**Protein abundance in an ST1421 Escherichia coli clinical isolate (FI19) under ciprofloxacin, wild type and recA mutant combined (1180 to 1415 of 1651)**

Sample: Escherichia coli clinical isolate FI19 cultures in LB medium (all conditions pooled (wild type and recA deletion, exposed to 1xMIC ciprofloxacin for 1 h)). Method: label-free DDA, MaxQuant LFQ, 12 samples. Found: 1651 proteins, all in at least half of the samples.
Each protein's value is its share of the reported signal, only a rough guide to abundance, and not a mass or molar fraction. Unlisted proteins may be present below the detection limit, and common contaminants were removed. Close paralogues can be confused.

- FAZ83_18855, Alpha,alpha-trehalase	60 ppm
- wzb, Low molecular weight protein-tyrosine-phosphatase Wzb	60 ppm
- sapD, Peptide ABC transporter ATP-binding protein SapD	60 ppm
- dhaM, Dihydroxyacetone kinase subunit DhaM	60 ppm
- ECFI19_00231, DinJ antitoxin of YafQ-DinJ toxin-antitoxin system and DNA-binding transcriptional repressor	60 ppm
- murB, UDP-N-acetylmuramate dehydrogenase	60 ppm
- FAZ83_11605, 2-dehydro-3-deoxygluconokinase	59 ppm
- FAZ83_14890, Gfo/Idh/MocA family oxidoreductase	59 ppm
- lptG, LPS export ABC transporter permease LptG	59 ppm
- uvrD, DNA helicase II	59 ppm
- FAZ83_09730, Transcriptional regulator	59 ppm
- purL, Phosphoribosylformylglycinamidine synthase	59 ppm
- FAZ83_05975, D-3-phosphoglycerate dehydrogenase	58 ppm
- narP, Nitrate/nitrite response regulator protein NarP	58 ppm
- lplA, Lipoate--protein ligase LplA	58 ppm
- ompF, Porin OmpF	58 ppm
- mepA, Penicillin-insensitive murein endopeptidase	58 ppm
- tcdA, tRNA cyclic N6-threonylcarbamoyladenosine(37) synthase TcdA	57 ppm
- FAZ83_10805, Gamma-glutamyltransferase	57 ppm
- ispU, (2E,6E)-farnesyl-diphosphate-specific ditrans,polycis-undecaprenyl-diphosphate synthase	57 ppm
- cueO, Multicopper oxidase CueO	56 ppm
- ispF, 2-C-methyl-D-erythritol 2,4-cyclodiphosphate synthase	56 ppm
- trmL, tRNA (Uridine(34)/cytosine(34)/5-carboxymethylaminomethyluridine(34)-2-O)-methyltransferase TrmL	56 ppm
- FAZ83_24085, Nitrate reductase subunit alpha	56 ppm
- dgcP, Diguanylate cyclase DgcP	56 ppm
- ubiF, 2-octaprenyl-3-methyl-6-methoxy-1,4-benzoquinol hydroxylase	56 ppm
- tatD, 3-5 ssDNA/RNA exonuclease TatD	56 ppm
- rof, Rho-binding antiterminator	55 ppm
- ybgC, Tol-pal system-associated acyl-CoA thioesterase	55 ppm
- FAZ83_06185, DUF2884 family protein	55 ppm
- hypE, Hydrogenase maturation carbamoyl dehydratase HypE	55 ppm
- nuoA, NADH-quinone oxidoreductase subunit NuoA	55 ppm
- rluE, 23S rRNA pseudouridine(2457) synthase RluE	55 ppm
- nagC, DNA-binding transcriptional regulator NagC	55 ppm
- fepA, Siderophore enterobactin receptor FepA	55 ppm
- FAZ83_16955, Ferrochelatase	55 ppm
- uvrB, Excinuclease ABC subunit B	55 ppm
- ravA	55 ppm
- FAZ83_18970, YcgN family cysteine cluster protein	55 ppm
- FAZ83_21975, LysR family transcriptional regulator	54 ppm
- trxC, Thioredoxin TrxC	54 ppm
- glpT, Glycerol-3-phosphate transporter	54 ppm
- FAZ83_08830, DUF1471 domain-containing protein	54 ppm
- sufC, Fe-S cluster assembly ATPase SufC	54 ppm
- hda, DnaA inactivator Hda	54 ppm
- FAZ83_24260, Glutathione S-transferase	54 ppm
- FAZ83_21500, HTH-type transcriptional repressor NsrR	53 ppm
- FAZ83_01035, Histidine phosphatase family protein	53 ppm
- rseP, Sigma E protease regulator RseP	53 ppm
- FAZ83_15415, Transcriptional regulator MntR	53 ppm
- rlmA, 23S rRNA (Guanine(745)-N(1))-methyltransferase	53 ppm
- yvcK, Uridine diphosphate-N-acetylglucosamine-binding protein YvcK	53 ppm
- nanR, Transcriptional regulator NanR	53 ppm
- plaP, Putrescine/proton symporter PlaP	53 ppm
- sbcB, Exodeoxyribonuclease I	53 ppm
- mreC, Rod shape-determining protein MreC	52 ppm
- yieH, 6-phosphogluconate phosphatase	52 ppm
- FAZ83_24380, Glycine zipper family protein	52 ppm
- FAZ83_14865, Lipoprotein	52 ppm
- FAZ83_05025, Ribonuclease G	52 ppm
- glnE, Bifunctional [glutamate--ammonia ligase]-adenylyl-L-tyrosine phosphorylase/[glutamate--ammonia-ligase]adenylyltransferase	52 ppm
- FAZ83_24255, L-seryl-tRNA(Sec) selenium transferase	52 ppm
- uxaC, Glucuronate isomerase	52 ppm
- curA, NADPH-dependent curcumin/dihydrocurcumin reductase	52 ppm
- tusC, Sulfurtransferase complex subunit TusC	52 ppm
- FAZ83_14780, O-acetyl-ADP-ribose deacetylase	51 ppm
- FAZ83_07495, Esterase	51 ppm
- mscK, Mechanosensitive channel MscK	51 ppm
- FAZ83_17200, IS3 family transposase	51 ppm
- hslJ, Heat shock protein HslJ	51 ppm
- moeB, Molybdopterin-synthase adenylyltransferase MoeB	51 ppm
- FAZ83_02055, Tellurite resistance TerB family protein	51 ppm
- glcB, Malate synthase G	51 ppm
- holC, DNA polymerase III subunit chi	51 ppm
- mutM, Bifunctional DNA-formamidopyrimidine glycosylase/DNA-(Apurinic or apyrimidinic site) lyase	51 ppm
- helD, DNA helicase IV	51 ppm
- tdcA, Transcriptional regulator TdcA	51 ppm
- feoA, Ferrous iron transporter A	50 ppm
- sbcC, Exonuclease subunit SbcC	50 ppm
- gloB, Hydroxyacylglutathione hydrolase	50 ppm
- FAZ83_18975, Fumarylacetoacetate hydrolase family protein	50 ppm
- apaH, Bis(5-nucleosyl)-tetraphosphatase (Symmetrical)	50 ppm
- dcyD, D-cysteine desulfhydrase	50 ppm
- ldcA, Muramoyltetrapeptide carboxypeptidase	50 ppm
- sapF, Peptide ABC transporter ATP-binding protein SapF	50 ppm
- emtA, Membrane-bound lytic murein transglycosylase EmtA	50 ppm
- FAZ83_23660, LexA regulated protein	50 ppm
- ftsX, Cell division protein FtsX	49 ppm
- FAZ83_02525, ABC transporter substrate-binding protein	49 ppm
- yegD, Molecular chaperone	49 ppm
- dkgB, 2,5-didehydrogluconate reductase DkgB	49 ppm
- FAZ83_08740, EAL domain-containing protein	49 ppm
- FAZ83_04350, Glutathione S-transferase family protein	48 ppm
- ulaR, HTH-type transcriptional regulator UlaR	48 ppm
- rnhB, Ribonuclease HII	48 ppm
- nikE, Nickel import ATP-binding protein NikE	48 ppm
- ECFI19_03464, predicted cellulose biosynthesis protein	48 ppm
- ampD, 1,6-anhydro-N-acetylmuramyl-L-alanine amidase AmpD	48 ppm
- clpS, ATP-dependent Clp protease adapter ClpS	48 ppm
- hypD, Hydrogenase formation protein HypD	48 ppm
- ldtA, L,D-transpeptidase	48 ppm
- hmpA, NO-inducible flavohemoprotein	48 ppm
- metN, Methionine ABC transporter ATP-binding protein MetN	47 ppm
- rfbB, dTDP-glucose 4,6-dehydratase	47 ppm
- secG, Preprotein translocase subunit SecG	47 ppm
- FAZ83_04900, ROK family protein	47 ppm
- uvrC, Excinuclease ABC subunit UvrC	47 ppm
- FAZ83_20405, Si-specific NAD(P)(+) transhydrogenase	47 ppm
- malF, Maltose ABC transporter permease MalF	47 ppm
- yiaJ, IclR family transcriptional regulator YiaJ	47 ppm
- ybjI, 5-amino-6-(5-phospho-D-ribitylamino)uracil phosphatase	46 ppm
- tadA, tRNA adenosine(34) deaminase TadA	46 ppm
- amiB, N-acetylmuramoyl-L-alanine amidase AmiB	46 ppm
- trpA, Tryptophan synthase alpha chain	46 ppm
- cpoB, Cell division protein CpoB	46 ppm
- mobA, Molybdenum cofactor guanylyltransferase MobA	46 ppm
- rsmJ, 16S rRNA (Guanine(1516)-N(2))-methyltransferase RsmJ	46 ppm
- FAZ83_02490, NADP-specific glutamate dehydrogenase	46 ppm
- tesA, Multifunctional acyl-CoA thioesterase I/protease I/lysophospholipase L1	46 ppm
- FAZ83_19415, AsmA family protein	46 ppm
- mltB, Lytic murein transglycosylase B	46 ppm
- rpoN, RNA polymerase factor sigma-54	45 ppm
- purH, Bifunctional phosphoribosylaminoimidazolecarboxamide formyltransferase/IMP cyclohydrolase	45 ppm
- metC, Cystathionine beta-lyase	45 ppm
- FAZ83_16155, DUF853 domain-containing protein	45 ppm
- FAZ83_00070, Response regulator transcription factor	45 ppm
- ECFI19_00825, NADPH nitroreductase monomer	45 ppm
- FAZ83_00955, GNAT family N-acetyltransferase	44 ppm
- FAZ83_02270, Ribonuclease D	44 ppm
- katE, Catalase HPII	44 ppm
- proX, Glycine betaine/L-proline ABC transporter substrate-binding protein ProX	44 ppm
- aroH, 3-deoxy-7-phosphoheptulonate synthase AroH	44 ppm
- FAZ83_05225, Flavodoxin	43 ppm
- tusE, Sulfurtransferase TusE	43 ppm
- FAZ83_21445, Bifunctional ADP-dependent NAD(P)H-hydrate dehydratase/NAD(P)H-hydrate epimerase	43 ppm
- FAZ83_15210, YbjN domain-containing protein	43 ppm
- rfaC, Lipopolysaccharide heptosyltransferase RfaC	43 ppm
- FAZ83_04185, G/U mismatch-specific DNA glycosylase	43 ppm
- FAZ83_12110, Acylphosphatase	43 ppm
- nadD, Nicotinate-nucleotide adenylyltransferase	43 ppm
- FAZ83_06485, YaeP family protein	43 ppm
- FAZ83_11115, Adenine-specific DNA-methyltransferase	42 ppm
- plsC, 1-acylglycerol-3-phosphate O-acyltransferase	42 ppm
- mscM, Miniconductance mechanosensitive channel MscM	42 ppm
- FAZ83_16845, Uncharacterized protein	42 ppm
- purK, 5-(Carboxyamino)imidazole ribonucleotide synthase	42 ppm
- ribD, Bifunctional diaminohydroxyphosphoribosylaminopyrimidine deaminase/5-amino-6-(5-phosphoribosylamino)uracil reductase RibD	42 ppm
- ispA, (2E,6E)-farnesyl diphosphate synthase	42 ppm
- FAZ83_09200, Uncharacterized protein	42 ppm
- FAZ83_19605, SPFH/Band 7/PHB domain protein	42 ppm
- FAZ83_09205, YjbH domain-containing protein	42 ppm
- gsiB, Glutathione ABC transporter substrate-binding protein GsiB	42 ppm
- zntA, Zn(II)/Cd(II)/Pb(II) translocating P-type ATPase ZntA	41 ppm
- mutY, A/G-specific adenine glycosylase	41 ppm
- FAZ83_10890, Glycogen phosphorylase	41 ppm
- pstB, Phosphate ABC transporter ATP-binding protein PstB	41 ppm
- holD, DNA polymerase III subunit psi	41 ppm
- ubiB, Ubiquinone biosynthesis regulatory protein kinase UbiB	41 ppm
- yihX, Glucose-1-phosphatase	41 ppm
- FAZ83_02675, Fructosamine kinase family protein	41 ppm
- radA, DNA repair protein RadA	41 ppm
- dnaQ, DNA polymerase III subunit epsilon	40 ppm
- wzzE, ECA polysaccharide chain length modulation protein	40 ppm
- cobA, Uroporphyrinogen-III C-methyltransferase	40 ppm
- ycbX, 6-N-hydroxylaminopurine resistance protein YcbX	40 ppm
- menD, 2-succinyl-5-enolpyruvyl-6-hydroxy-3-cyclohexene-1-carboxylic-acid synthase	40 ppm
- envC, Murein hydrolase activator EnvC	40 ppm
- FAZ83_12485, Replication-associated recombination protein A	40 ppm
- FAZ83_07505, Neutral zinc metallopeptidase	40 ppm
- FAZ83_11220, Putative adenosine monophosphate-protein transferase Fic	40 ppm
- FAZ83_14005, Sulfatase	40 ppm
- aas, Bifunctional protein Aas	40 ppm
- ybiV, Sugar-phosphatase YbiV	39 ppm
- FAZ83_11250, Phosphoribulokinase	39 ppm
- fsa, Fructose-6-phosphate aldolase	39 ppm
- rffM, Lipopolysaccharide N-acetylmannosaminouronosyltransferase	39 ppm
- nrdG, Anaerobic ribonucleoside-triphosphate reductase-activating protein	39 ppm
- ftsI, Peptidoglycan D,D-transpeptidase FtsI	39 ppm
- FAZ83_01050, Nicotinamide mononucleotide deamidase-related protein YfaY	39 ppm
- ydeI, YdeI family stress tolerance OB fold protein	39 ppm
- opgB, Phosphatidylglycerol--membrane-oligosaccharide glycerophosphotransferase	39 ppm
- FAZ83_08705, Iron-sulfur cluster-binding protein	39 ppm
- FAZ83_11290, Protein SlyX	39 ppm
- fucI, L-fucose isomerase	39 ppm
- FAZ83_02115, MCE family protein	39 ppm
- trmH, tRNA (Guanosine(18)-2-O)-methyltransferase TrmH	39 ppm
- pabB, Aminodeoxychorismate synthase component 1	38 ppm
- bioH, Pimeloyl-ACP methyl ester esterase BioH	38 ppm
- FAZ83_04325, DUF1090 domain-containing protein	38 ppm
- pncC, Nicotinamide-nucleotide amidase	38 ppm
- FAZ83_24210, ShET2/EspL2 family type III secretion system effector toxin	38 ppm
- nudC, NAD(+) diphosphatase	38 ppm
- FAZ83_13795, Glutaminase 2	38 ppm
- FAZ83_18675, DUF1454 family protein	38 ppm
- FAZ83_00080, Alanine transaminase	38 ppm
- panE, 2-dehydropantoate 2-reductase	38 ppm
- recJ, Single-stranded-DNA-specific exonuclease RecJ	38 ppm
- rnt, Ribonuclease T	37 ppm
- amn, AMP nucleosidase	37 ppm
- spoT, Bifunctional GTP diphosphokinase/guanosine-3,5-bis pyrophosphate 3-pyrophosphohydrolase	37 ppm
- dsbG, Thiol:disulfide interchange protein DsbG	37 ppm
- FAZ83_04205, PadR family transcriptional regulator	37 ppm
- ispD, 2-C-methyl-D-erythritol 4-phosphate cytidylyltransferase	37 ppm
- lpxL, LpxL/LpxP family Kdo(2)-lipid IV(A) lauroyl/palmitoleoyl acyltransferase	37 ppm
- lpxB, Lipid-A-disaccharide synthase	37 ppm
- copA, Copper-exporting P-type ATPase CopA	37 ppm
- FAZ83_19305, 3-deoxy-D-manno-octulosonic acid transferase	37 ppm
- ybbO, NADP(+)-dependent aldehyde reductase	37 ppm
- metH, Methionine synthase	37 ppm
- yfcG, GSH-dependent disulfide bond oxidoreductase	36 ppm
- FAZ83_25515, Serine/threonine protein kinase	36 ppm
- FAZ83_04605, U32 family peptidase	36 ppm
- hlyD, Secretion protein HlyD	36 ppm
- rlmF, 23S rRNA (Adenine(1618)-N(6))-methyltransferase RlmF	36 ppm
- FAZ83_03870, L-glyceraldehyde 3-phosphate reductase	36 ppm
- hisF, Imidazole glycerol phosphate synthase subunit HisF	36 ppm
- hrpA, ATP-dependent RNA helicase HrpA	36 ppm
- metE, 5-methyltetrahydropteroyltriglutamate--homocysteine S-methyltransferase	35 ppm
- ispE, 4-(Cytidine 5-diphospho)-2-C-methyl-D-erythritol kinase	35 ppm
- pdxA, 4-hydroxythreonine-4-phosphate dehydrogenase PdxA	35 ppm
- iscR, Fe-S cluster assembly transcriptional regulator IscR	35 ppm
- pcm, Protein-L-isoaspartate O-methyltransferase	35 ppm
- smrB, Endonuclease SmrB	35 ppm
- recG, ATP-dependent DNA helicase RecG	35 ppm
- FAZ83_13135, Trifunctional nicotinamide-nucleotide adenylyltransferase/ribosylnicotinamide kinase/transcriptional regulator NadR	35 ppm
- FAZ83_01675, DUF1456 family protein	35 ppm
- ftsK, DNA translocase FtsK	35 ppm
- adeD, Adenine deaminase	35 ppm
- cydC, Cysteine/glutathione ABC transporter ATP-binding protein/permease CydC	35 ppm
- greB, Transcription elongation factor GreB	35 ppm
- FAZ83_19515, Kef family K(+) transporter	34 ppm
- lnt, Apolipoprotein N-acyltransferase	34 ppm
- FAZ83_01505, LysR family transcriptional regulator	34 ppm
- aroF, 3-deoxy-7-phosphoheptulonate synthase AroF	34 ppm
- yebG, DNA damage-inducible protein YebG	34 ppm
- FAZ83_23120, DUF1488 domain-containing protein	34 ppm